nt5c3a – 5-nucleotidase, cytosolic IIIA in Danio rerio

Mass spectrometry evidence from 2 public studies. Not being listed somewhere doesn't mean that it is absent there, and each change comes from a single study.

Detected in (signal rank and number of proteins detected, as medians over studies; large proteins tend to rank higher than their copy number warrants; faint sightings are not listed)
ventricle	no. 790 of 5000 (1 study)
atrium	no. 1200 of 5300 (1 study)
larva	no. 4100 of 6000 (1 study)